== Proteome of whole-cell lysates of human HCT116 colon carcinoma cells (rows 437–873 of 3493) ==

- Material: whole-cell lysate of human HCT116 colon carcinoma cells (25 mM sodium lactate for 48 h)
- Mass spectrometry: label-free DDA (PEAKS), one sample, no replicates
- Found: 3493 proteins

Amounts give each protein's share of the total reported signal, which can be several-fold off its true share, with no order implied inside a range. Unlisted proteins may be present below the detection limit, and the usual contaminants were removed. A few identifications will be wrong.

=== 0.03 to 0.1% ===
Gene	Protein id	Protein name
ACADM	P11310	Medium-chain specific acyl-CoA dehydrogenase, mitochondrial
ACIN1	Q9UKV3	Apoptotic chromatin condensation inducer in the nucleus
ACO2	Q99798	Aconitate hydratase, mitochondrial
ACTR3	P61158	Actin-related protein 3
AIFM1	O95831	Apoptosis-inducing factor 1, mitochondrial
ALDH1B1	P30837	Aldehyde dehydrogenase X, mitochondrial
ALDH2	P05091	Aldehyde dehydrogenase, mitochondrial
API5	Q9BZZ5	Apoptosis inhibitor 5
ATP5MG	O75964	ATP synthase F(0) complex subunit g, mitochondrial
BANF1	O75531	Barrier-to-autointegration factor
BCLAF1	Q9NYF8	Bcl-2-associated transcription factor 1
BRIX1	Q8TDN6	Ribosome biogenesis protein BRX1 homolog
BTF3	P20290	Transcription factor BTF3
BUB3	O43684	Mitotic checkpoint protein BUB3
CACYBP	Q9HB71	Calcyclin-binding protein
CALU	O43852	Calumenin
CAPN1	P07384	Calpain-1 catalytic subunit
CAPNS1	P04632	Calpain small subunit 1
CAPZA1	P52907	F-actin-capping protein subunit alpha-1
CAPZB	P47756	F-actin-capping protein subunit beta
CAT	P04040	Catalase
CAV1	Q03135	Caveolin-1
CBX1	P83916	Chromobox protein homolog 1
CDC37	Q16543	Hsp90 co-chaperone Cdc37
COPA	P53621	Coatomer subunit alpha
CSTB	P04080	Cystatin-B
CTSB	P07858	Cathepsin B
CTSZ	Q9UBR2	Cathepsin Z
DARS1	P14868	Aspartate--tRNA ligase, cytoplasmic
DDX1	Q92499	ATP-dependent RNA helicase DDX1
DDX46	Q7L014	Probable ATP-dependent RNA helicase DDX46
DKC1	O60832	H/ACA ribonucleoprotein complex subunit DKC1
DPYSL2	Q16555	Dihydropyrimidinase-related protein 2
ECH1	Q13011	Delta(3,5)-Delta(2,4)-dienoyl-CoA isomerase, mitochondrial
EIF2S1	P05198	Eukaryotic translation initiation factor 2 subunit 1
EIF2S3	P41091	Eukaryotic translation initiation factor 2 subunit 3
EIF3D	O15371	Eukaryotic translation initiation factor 3 subunit D
EIF3I	Q13347	Eukaryotic translation initiation factor 3 subunit I
EIF3L	Q9Y262	Eukaryotic translation initiation factor 3 subunit L
ERO1A	Q96HE7	ERO1-like protein alpha
ESD	P10768	S-formylglutathione hydrolase
ETFB	P38117	Electron transfer flavoprotein subunit beta
EWSR1	Q01844	RNA-binding protein EWS
FTSJ3	Q8IY81	pre-rRNA 2'-O-ribose RNA methyltransferase FTSJ3
GARS1	P41250	Glycine--tRNA ligase
GCSH	P23434	Glycine cleavage system H protein, mitochondrial
GNB2	P62879	Guanine nucleotide-binding protein G(I)/G(S)/G(T) subunit beta-2
GNL3	Q9BVP2	Guanine nucleotide-binding protein-like 3
GRPEL1	Q9HAV7	GrpE protein homolog 1, mitochondrial
GRSF1	Q12849	G-rich sequence factor 1
GSTO1	P78417	Glutathione S-transferase omega-1
H1-2	P16403	Histone H1.2
HEXB	P07686	Beta-hexosaminidase subunit beta
HSD17B12	Q53GQ0	Very-long-chain 3-oxoacyl-CoA reductase
HSPH1	Q92598	Heat shock protein 105 kDa
IARS1	P41252	Isoleucine--tRNA ligase, cytoplasmic
IDH3A	P50213	Isocitrate dehydrogenase [NAD] subunit alpha, mitochondrial
IPO5	O00410	Importin-5
ITGA2	P17301	Integrin alpha-2
ITGA3	P26006	Integrin alpha-3
ITPRID2	P28290	Protein ITPRID2
KARS1	Q15046	Lysine--tRNA ligase
LARS1	Q9P2J5	Leucine--tRNA ligase, cytoplasmic
LMAN1	P49257	Protein ERGIC-53
MCM3	P25205	DNA replication licensing factor MCM3
ME2	P23368	NAD-dependent malic enzyme, mitochondrial
MSN	P26038	Moesin
MTDH	Q86UE4	Protein LYRIC
MTHFD1	P11586	C-1-tetrahydrofolate synthase, cytoplasmic
NAP1L1	P55209	Nucleosome assembly protein 1-like 1
NASP	P49321	Nuclear autoantigenic sperm protein
NDRG1	Q92597	Protein NDRG1
NDUFS1	P28331	NADH-ubiquinone oxidoreductase 75 kDa subunit, mitochondrial
NOLC1	Q14978	Nucleolar and coiled-body phosphoprotein 1
NOMO2	Q5JPE7	BOS complex subunit NOMO2
NOMO3	P69849	BOS complex subunit NOMO3
NOP2	P46087	28S rRNA (cytosine(4447)-C(5))-methyltransferase
NPM3	O75607	Nucleoplasmin-3
NQO1	P15559	NAD(P)H dehydrogenase [quinone] 1
NUDT21	O43809	Cleavage and polyadenylation specificity factor subunit 5
OCIAD1	Q9NX40	OCIA domain-containing protein 1
OLA1	Q9NTK5	Obg-like ATPase 1
P4HA1	P13674	Prolyl 4-hydroxylase subunit alpha-1
PABPN1	Q86U42	Polyadenylate-binding protein 2
PAFAH1B2	P68402	Platelet-activating factor acetylhydrolase IB subunit alpha2
PDCD11	Q14690	Protein RRP5 homolog
PDCD6IP	Q8WUM4	Programmed cell death 6-interacting protein
PDHB	P11177	Pyruvate dehydrogenase E1 component subunit beta, mitochondrial
PDLIM5	Q96HC4	PDZ and LIM domain protein 5
PFKP	Q01813	ATP-dependent 6-phosphofructokinase, platelet type
PGRMC1	O00264	Membrane-associated progesterone receptor component 1
PHGDH	O43175	D-3-phosphoglycerate dehydrogenase
PMPCA	Q10713	Mitochondrial-processing peptidase subunit alpha
PPIF	P30405	Peptidyl-prolyl cis-trans isomerase F, mitochondrial
PRMT1	Q99873	Protein arginine N-methyltransferase 1
PSIP1	O75475	PC4 and SFRS1-interacting protein
PSMA1	P25786	Proteasome subunit alpha type-1
PSMA2	P25787	Proteasome subunit alpha type-2
PSMA5	P28066	Proteasome subunit alpha type-5
PSMA6	P60900	Proteasome subunit alpha type-6
PSMA7	O14818	Proteasome subunit alpha type-7
PSMC1	P62191	26S proteasome regulatory subunit 4
PSMC2	P35998	26S proteasome regulatory subunit 7
PSMC4	P43686	26S proteasome regulatory subunit 6B
PSMD1	Q99460	26S proteasome non-ATPase regulatory subunit 1
PTK7	Q13308	Inactive tyrosine-protein kinase 7
PTMA	P06454	Prothymosin alpha
RAB11B	Q15907	Ras-related protein Rab-11B
RANGAP1	P46060	Ran GTPase-activating protein 1
RARS1	P54136	Arginine--tRNA ligase, cytoplasmic
RBBP7	Q16576	Histone-binding protein RBBP7
RBM3	P98179	RNA-binding protein 3
RCC2	Q9P258	Protein RCC2
RNH1	P13489	Ribonuclease inhibitor
RPL14	P50914	Large ribosomal subunit protein eL14
RPL18A	Q02543	Large ribosomal subunit protein eL20
RPL28	P46779	Large ribosomal subunit protein eL28
RPL31	P62899	Large ribosomal subunit protein eL31
RPL35A	P18077	Large ribosomal subunit protein eL33
RPL38	P63173	Large ribosomal subunit protein eL38
RPS15A	P62244	Small ribosomal subunit protein uS8
RPS24	P62847	Small ribosomal subunit protein eS24
RPS25	P62851	Small ribosomal subunit protein eS25
RPS28	P62857	Small ribosomal subunit protein eS28
RTN4	Q9NQC3	Reticulon-4
S100A10	P60903	Protein S100-A10
S100A11	P31949	Protein S100-A11
S100A4	P26447	Protein S100-A4
SAFB	Q15424	Scaffold attachment factor B1
SCD	O00767	Stearoyl-CoA desaturase
SEPTIN2	Q15019	Septin-2
SEPTIN9	Q9UHD8	Septin-9
SF1	Q15637	Splicing factor 1
SLIRP	Q9GZT3	SRA stem-loop-interacting RNA-binding protein, mitochondrial
SNRPA1	P09661	U2 small nuclear ribonucleoprotein A'
SNRPB	P14678	Small nuclear ribonucleoprotein-associated proteins B and B'
SNRPF	P62306	Small nuclear ribonucleoprotein F
SNRPN	P63162	Small nuclear ribonucleoprotein-associated protein N
SOD2	P04179	Superoxide dismutase [Mn], mitochondrial
SRRT	Q9BXP5	Serrate RNA effector molecule homolog
SRSF7	Q16629	Serine/arginine-rich splicing factor 7
SRSF9	Q13242	Serine/arginine-rich splicing factor 9
SSB	P05455	Lupus La protein
STMN1	P16949	Stathmin
SUMO2	P61956	Small ubiquitin-related modifier 2
SUMO3	P55854	Small ubiquitin-related modifier 3
TALDO1	P37837	Transaldolase
TARDBP	Q13148	TAR DNA-binding protein 43
TLN1	Q9Y490	Talin-1
TMED10	P49755	Transmembrane emp24 domain-containing protein 10
TPT1	P13693	Translationally-controlled tumor protein
TRA2B	P62995	Transformer-2 protein homolog beta
U2AF1	Q01081	Splicing factor U2AF 35 kDa subunit
UBE2I	P63279	SUMO-conjugating enzyme UBC9
UBE2L3	P68036	Ubiquitin-conjugating enzyme E2 L3
UGGT1	Q9NYU2	UDP-glucose:glycoprotein glucosyltransferase 1
UQCRB	P14927	Cytochrome b-c1 complex subunit 7
USP5	P45974	Ubiquitin carboxyl-terminal hydrolase 5

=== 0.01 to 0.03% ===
Gene	Accession	Protein
AARS1	P49588	Alanine--tRNA ligase, cytoplasmic
ACSL3	O95573	Fatty acid CoA ligase Acsl3
ACTL6A	O96019	Actin-like protein 6A
ADH5	P11766	Alcohol dehydrogenase class-3
ADIRF	Q15847	Adipogenesis regulatory factor
AFG3L2	Q9Y4W6	Mitochondrial inner membrane m-AAA protease component AFG3L2
AGPS	O00116	Alkyldihydroxyacetonephosphate synthase, peroxisomal
AHSA1	O95433	Activator of 90 kDa heat shock protein ATPase homolog 1
AK4	P27144	Adenylate kinase 4, mitochondrial
AKR1A1	P14550	Aldo-keto reductase family 1 member A1
ALCAM	Q13740	CD166 antigen
ALDH1A3	P47895	Retinaldehyde dehydrogenase 3
ANP32A	P39687	Acidic leucine-rich nuclear phosphoprotein 32 family member A
ANP32E	Q9BTT0	Acidic leucine-rich nuclear phosphoprotein 32 family member E
ANXA3	P12429	Annexin A3
AP2B1	P63010	AP-2 complex subunit beta
APEH	P13798	Acylamino-acid-releasing enzyme
APMAP	Q9HDC9	Adipocyte plasma membrane-associated protein
APRT	P07741	Adenine phosphoribosyltransferase
ATP5ME	P56385	ATP synthase F(0) complex subunit e, mitochondrial
ATP5MF	P56134	ATP synthase F(0) complex subunit f, mitochondrial
BOP1	Q14137	Ribosome biogenesis protein BOP1
CAD	P27708	Multifunctional protein CAD
CAMK2D	Q13557	Calcium/calmodulin-dependent protein kinase type II subunit delta
CAPG	P40121	Macrophage-capping protein
CAPN2	P17655	Calpain-2 catalytic subunit
CCDC47	Q96A33	PAT complex subunit CCDC47
CDC42	P60953	Cell division control protein 42 homolog
CDC5L	Q99459	Cell division cycle 5-like protein
CDCP1	Q9H5V8	CUB domain-containing protein 1
CHCHD2	Q9Y6H1	Coiled-coil-helix-coiled-coil-helix domain-containing protein 2
CHERP	Q8IWX8	Calcium homeostasis endoplasmic reticulum protein
CHORDC1	Q9UHD1	Cysteine and histidine-rich domain-containing protein 1
CIRBP	Q14011	Cold-inducible RNA-binding protein
CKMT1A	P12532	Creatine kinase U-type, mitochondrial
CLIC4	Q9Y696	Chloride intracellular channel protein 4
CNPY2	Q9Y2B0	Protein canopy homolog 2
COMT	P21964	Catechol O-methyltransferase
COPB1	P53618	Coatomer subunit beta
COPB2	P35606	Coatomer subunit beta'
CORO1C	Q9ULV4	Coronin-1C
COTL1	Q14019	Coactosin-like protein
COX5B	P10606	Cytochrome c oxidase subunit 5B, mitochondrial
COX6A1	P12074	Cytochrome c oxidase subunit 6A1, mitochondrial
COX6C	P09669	Cytochrome c oxidase subunit 6C
CPSF6	Q16630	Cleavage and polyadenylation specificity factor subunit 6
CRABP2	P29373	Cellular retinoic acid-binding protein 2
CRYZ	Q08257	Quinone oxidoreductase
CSNK2A1	P68400	Casein kinase II subunit alpha
CTTN	Q14247	Src substrate cortactin
DAP3	P51398	Small ribosomal subunit protein mS29
DAZAP1	Q96EP5	DAZ-associated protein 1
DDT	P30046	D-dopachrome decarboxylase
DDX42	Q86XP3	ATP-dependent RNA helicase DDX42
DDX47	Q9H0S4	Probable ATP-dependent RNA helicase DDX47
DDX54	Q8TDD1	ATP-dependent RNA helicase DDX54
DDX6	P26196	Probable ATP-dependent RNA helicase DDX6
DEK	P35659	Protein DEK
DHCR7	Q9UBM7	7-dehydrocholesterol reductase
DHX30	Q7L2E3	ATP-dependent RNA helicase DHX30
DNAJA1	P31689	DnaJ homolog subfamily A member 1
DNAJA2	O60884	DnaJ homolog subfamily A member 2
DNAJB1	P25685	DnaJ homolog subfamily B member 1
DSG2	Q14126	Desmoglein-2
DSP	P15924	Desmoplakin
DSTN	P60981	Destrin
EBNA1BP2	Q99848	Probable rRNA-processing protein EBP2
ECI1	P42126	Enoyl-CoA delta isomerase 1, mitochondrial
EIF2S2	P20042	Eukaryotic translation initiation factor 2 subunit 2
EIF3C	Q99613	Eukaryotic translation initiation factor 3 subunit C
EIF3E	P60228	Eukaryotic translation initiation factor 3 subunit E
EIF3F	O00303	Eukaryotic translation initiation factor 3 subunit F
EIF3G	O75821	Eukaryotic translation initiation factor 3 subunit G
EIF4B	P23588	Eukaryotic translation initiation factor 4B
EIF4G1	Q04637	Eukaryotic translation initiation factor 4 gamma 1
EIF4H	Q15056	Eukaryotic translation initiation factor 4H
ELOB	Q15370	Elongin-B
EMD	P50402	Emerin
EPPK1	P58107	Epiplakin
ESYT1	Q9BSJ8	Extended synaptotagmin-1
FAF2	Q96CS3	FAS-associated factor 2
FARSB	Q9NSD9	Phenylalanine--tRNA ligase beta subunit
FBXO2	Q9UK22	F-box only protein 2
FDFT1	P37268	Squalene synthase
FDXR	P22570	NADPH:adrenodoxin oxidoreductase, mitochondrial
FEN1	P39748	Flap endonuclease 1
FIP1L1	Q6UN15	Pre-mRNA 3'-end-processing factor FIP1
FKBP1A	P62942	Peptidyl-prolyl cis-trans isomerase FKBP1A
FUBP3	Q96I24	Far upstream element-binding protein 3
GATD3	P0DPI2	Glutamine amidotransferase-like class 1 domain-containing protein 3, mitochondrial
GATD3B	A0A0B4J2D5	Putative glutamine amidotransferase-like class 1 domain-containing protein 3B mitochondrial
GDI2	P50395	Rab GDP dissociation inhibitor beta
GMPS	P49915	GMP synthase [glutamine-hydrolyzing]
GTF2F1	P35269	General transcription factor IIF subunit 1
GTPBP4	Q9BZE4	GTP-binding protein 4
H2AC21	Q8IUE6	Histone H2A type 2-B
HCFC1	P51610	Host cell factor 1
HDAC1	Q13547	Histone deacetylase 1
HDGF	P51858	Hepatoma-derived growth factor
HDHD5	Q9BXW7	Haloacid dehalogenase-like hydrolase domain-containing 5
HDLBP	Q00341	Vigilin
HEATR1	Q9H583	HEAT repeat-containing protein 1
HK1	P19367	Hexokinase-1
HLA-A	P04439	HLA class I histocompatibility antigen, A alpha chain
HNRNPAB	Q99729	Heterogeneous nuclear ribonucleoprotein A/B
HNRNPUL1	Q9BUJ2	Heterogeneous nuclear ribonucleoprotein U-like protein 1
IDH1	O75874	Isocitrate dehydrogenase [NADP] cytoplasmic
IDH2	P48735	Isocitrate dehydrogenase [NADP], mitochondrial
IGF2BP3	O00425	Insulin-like growth factor 2 mRNA-binding protein 3
ITPR3	Q14573	Inositol 1,4,5-trisphosphate-gated calcium channel ITPR3
KTN1	Q86UP2	Kinectin
LAMP1	P11279	Lysosome-associated membrane glycoprotein 1
LAP3	P28838	Cytosol aminopeptidase
LASP1	Q14847	LIM and SH3 domain protein 1
LBR	Q14739	Delta(14)-sterol reductase LBR
LYAR	Q9NX58	Cell growth-regulating nucleolar protein
MAGEB2	O15479	Melanoma-associated antigen B2
MANF	P55145	Mesencephalic astrocyte-derived neurotrophic factor
MAPRE1	Q15691	Microtubule-associated protein RP/EB family member 1
MARS1	P56192	Methionine--tRNA ligase, cytoplasmic
MAT2A	P31153	S-adenosylmethionine synthase isoform type-2
MAVS	Q7Z434	Mitochondrial antiviral-signaling protein
MCM2	P49736	DNA replication licensing factor MCM2
MCM4	P33991	DNA replication licensing factor MCM4
MCM5	P33992	DNA replication licensing factor MCM5
MCM6	Q14566	DNA replication licensing factor MCM6
MCM7	P33993	DNA replication licensing factor MCM7
METAP1	P53582	Methionine aminopeptidase 1
MGST3	O14880	Glutathione S-transferase 3, mitochondrial
MKI67	P46013	Proliferation marker protein Ki-67
MRPS31	Q92665	Small ribosomal subunit protein mS31
MTCH2	Q9Y6C9	Mitochondrial carrier homolog 2
MTHFD1L	Q6UB35	Monofunctional C1-tetrahydrofolate synthase, mitochondrial
MTHFD2	P13995	Bifunctional methylenetetrahydrofolate dehydrogenase/cyclohydrolase, mitochondrial
MTPN	P58546	Myotrophin
MTREX	P42285	Exosome RNA helicase MTR4
MVP	Q14764	Major vault protein
MYDGF	Q969H8	Myeloid-derived growth factor
MYL12A	P19105	Myosin regulatory light chain 12A
MYL12B	O14950	Myosin regulatory light chain 12B
MYO1B	O43795	Unconventional myosin-Ib
MYO1C	O00159	Unconventional myosin-Ic
MYO6	Q9UM54	Unconventional myosin-VI
MYOF	Q9NZM1	Myoferlin
NAMPT	P43490	Nicotinamide phosphoribosyltransferase
NAP1L4	Q99733	Nucleosome assembly protein 1-like 4
NARS1	O43776	Asparagine--tRNA ligase, cytoplasmic
NAXE	Q8NCW5	NAD(P)H-hydrate epimerase
NDUFA4	O00483	Cytochrome c oxidase subunit NDUFA4
NDUFA8	P51970	NADH dehydrogenase [ubiquinone] 1 alpha subcomplex subunit 8
NDUFAB1	O14561	Acyl carrier protein, mitochondrial
NDUFB10	O96000	NADH dehydrogenase [ubiquinone] 1 beta subcomplex subunit 10
NDUFB9	Q9Y6M9	NADH dehydrogenase [ubiquinone] 1 beta subcomplex subunit 9
NDUFS3	O75489	NADH dehydrogenase [ubiquinone] iron-sulfur protein 3, mitochondrial
NDUFV1	P49821	NADH dehydrogenase [ubiquinone] flavoprotein 1, mitochondrial
NDUFV2	P19404	NADH dehydrogenase [ubiquinone] flavoprotein 2, mitochondrial
NHERF1	O14745	Na(+)/H(+) exchange regulatory cofactor NHE-RF1
NSF	P46459	Vesicle-fusing ATPase
NUDC	Q9Y266	Nuclear migration protein nudC
NUP155	O75694	Nuclear pore complex protein Nup155
NUP210	Q8TEM1	Nuclear pore membrane glycoprotein 210
NUP62	P37198	Nuclear pore glycoprotein p62
NUP93	Q8N1F7	Nuclear pore complex protein Nup93
NUTF2	P61970	Nuclear transport factor 2
PABPC1	P11940	Polyadenylate-binding protein 1
PAPSS1	O43252	Bifunctional 3'-phosphoadenosine 5'-phosphosulfate synthase 1
PDP1	Q9P0J1	[Pyruvate dehydrogenase [acetyl-transferring]]-phosphatase 1, mitochondrial
PES1	O00541	Pescadillo homolog
PITRM1	Q5JRX3	Presequence protease, mitochondrial
PLOD1	Q02809	Procollagen-lysine,2-oxoglutarate 5-dioxygenase 1
PMPCB	O75439	Mitochondrial-processing peptidase subunit beta
PNN	Q9H307	Pinin
POR	P16435	NADPH--cytochrome P450 reductase
PPA2	Q9H2U2	Inorganic pyrophosphatase 2, mitochondrial
PPM1G	O15355	Protein phosphatase 1G
PRMT5	O14744	Protein arginine N-methyltransferase 5
PRPF4	O43172	U4/U6 small nuclear ribonucleoprotein Prp4
PRPF40A	O75400	Pre-mRNA-processing factor 40 homolog A
PRPF6	O94906	Pre-mRNA-processing factor 6
PSMA4	P25789	Proteasome subunit alpha type-4
PSMB1	P20618	Proteasome subunit beta type-1
PSMB2	P49721	Proteasome subunit beta type-2
PSMB5	P28074	Proteasome subunit beta type-5
PSMB6	P28072	Proteasome subunit beta type-6
PSMB7	Q99436	Proteasome subunit beta type-7
PSMC3	P17980	26S proteasome regulatory subunit 6A
PSMC5	P62195	26S proteasome regulatory subunit 8
PSMC6	P62333	26S proteasome regulatory subunit 10B
PSMD11	O00231	26S proteasome non-ATPase regulatory subunit 11
PSMD13	Q9UNM6	26S proteasome non-ATPase regulatory subunit 13
PSMD3	O43242	26S proteasome non-ATPase regulatory subunit 3
PSMD4	P55036	26S proteasome non-ATPase regulatory subunit 4
PSMD7	P51665	26S proteasome non-ATPase regulatory subunit 7
PSME1	Q06323	Proteasome activator complex subunit 1
PSPC1	Q8WXF1	Paraspeckle component 1
PYCR2	Q96C36	Pyrroline-5-carboxylate reductase 2
PYGL	P06737	Glycogen phosphorylase, liver form
QARS1	P47897	Glutamine--tRNA ligase
RAB14	P61106	Ras-related protein Rab-14
RAB2A	P61019	Ras-related protein Rab-2A
RAE1	P78406	mRNA export factor RAE1
RALY	Q9UKM9	RNA-binding protein Raly
RBM25	P49756	RNA-binding protein 25
RBM39	Q14498	RNA-binding protein 39
RCN2	Q14257	Reticulocalbin-2
RNPS1	Q15287	RNA-binding protein with serine-rich domain 1
RPA1	P27694	Replication protein A 70 kDa DNA-binding subunit
RPL22	P35268	Large ribosomal subunit protein eL22
RPL22L1	Q6P5R6	Ribosomal protein eL22-like
RPL29	P47914	Large ribosomal subunit protein eL29
RPL35	P42766	Large ribosomal subunit protein uL29
RPL36A	P83881	Large ribosomal subunit protein eL42
RPL36AL	Q969Q0	Ribosomal protein eL42-like
RPS21	P63220	Small ribosomal subunit protein eS21
RPS23	P62266	Small ribosomal subunit protein uS12
RPS26	P62854	Small ribosomal subunit protein eS26
RRP12	Q5JTH9	RRP12-like protein
RRS1	Q15050	Ribosome biogenesis regulatory protein homolog
RTCB	Q9Y3I0	RNA-splicing ligase RtcB homolog
RUVBL2	Q9Y230	RuvB-like 2
S100A13	Q99584	Protein S100-A13
SAMM50	Q9Y512	Sorting and assembly machinery component 50 homolog
SARNP	P82979	SAP domain-containing ribonucleoprotein
SART3	Q15020	Spliceosome associated factor 3, U4/U6 recycling protein
SCP2	P22307	Sterol carrier protein 2
SEC13	P55735	Protein SEC13 homolog
SEC22B	O75396	Vesicle-trafficking protein SEC22b
SEC61A1	P61619	Protein transport protein Sec61 subunit alpha isoform 1
SEPTIN7	Q16181	Septin-7
SF3B4	Q15427	Splicing factor 3B subunit 4
SKP1	P63208	S-phase kinase-associated protein 1
SLC16A3	O15427	Monocarboxylate transporter 4
SLC25A1	P53007	Tricarboxylate transport protein, mitochondrial
SLC25A6	P12236	ADP/ATP translocase 3
SLC38A2	Q96QD8	Sodium-coupled neutral amino acid symporter 2
SMARCA5	O60264	SWI/SNF-related matrix-associated actin-dependent regulator of chromatin subfamily A member 5
SMU1	Q2TAY7	WD40 repeat-containing protein SMU1
SNRNP40	Q96DI7	U5 small nuclear ribonucleoprotein 40 kDa protein
SNRPA	P09012	U1 small nuclear ribonucleoprotein A
SNRPC	P09234	U1 small nuclear ribonucleoprotein C
SNRPE	P62304	Small nuclear ribonucleoprotein E
SRP14	P37108	Signal recognition particle 14 kDa protein
SRP9	P49458	Signal recognition particle 9 kDa protein
SRRM1	Q8IYB3	Serine/arginine repetitive matrix protein 1
SRSF11	Q05519	Serine/arginine-rich splicing factor 11
SSR1	P43307	Translocon-associated protein subunit alpha
SSR4	P51571	Translocon-associated protein subunit delta
STRAP	Q9Y3F4	Serine-threonine kinase receptor-associated protein
SUB1	P53999	Activated RNA polymerase II transcriptional coactivator p15
SUCLG1	P53597	Succinate--CoA ligase [ADP/GDP-forming] subunit alpha, mitochondrial
SUCLG2	Q96I99	Succinate--CoA ligase [GDP-forming] subunit beta, mitochondrial
TAF15	Q92804	TATA-binding protein-associated factor 2N
TAGLN2	P37802	Transgelin-2
TARS1	P26639	Threonine--tRNA ligase 1, cytoplasmic
TBCA	O75347	Tubulin-specific chaperone A
TBRG4	Q969Z0	FAST kinase domain-containing protein 4
TCERG1	O14776	Transcription elongation regulator 1
TCOF1	Q13428	Treacle protein
TIMM44	O43615	Mitochondrial import inner membrane translocase subunit TIM44
TM9SF2	Q99805	Transmembrane 9 superfamily member 2
TMED9	Q9BVK6	Transmembrane emp24 domain-containing protein 9
TNPO1	Q92973	Transportin-1
TOR1AIP1	Q5JTV8	Torsin-1A-interacting protein 1
TP53BP1	Q12888	TP53-binding protein 1
TPD52L2	O43399	Tumor protein D54
TPM3	P06753	Tropomyosin alpha-3 chain
TPP1	O14773	Tripeptidyl-peptidase 1
TRIM25	Q14258	E3 ubiquitin/ISG15 ligase TRIM25
TRIM72	Q6ZMU5	Tripartite motif-containing protein 72
TRMT10C	Q7L0Y3	tRNA methyltransferase 10 homolog C
TTLL12	Q14166	Tubulin--tyrosine ligase-like protein 12
U2SURP	O15042	U2 snRNP-associated SURP motif-containing protein
UBAP2L	Q14157	Ubiquitin-associated protein 2-like
UBE2N	P61088	Ubiquitin-conjugating enzyme E2 N
UGDH	O60701	UDP-glucose 6-dehydrogenase
USP7	Q93009	Ubiquitin carboxyl-terminal hydrolase 7
XPO1	O14980	Exportin-1
YARS1	P54577	Tyrosine--tRNA ligase, cytoplasmic
YWHAH	Q04917	14-3-3 protein eta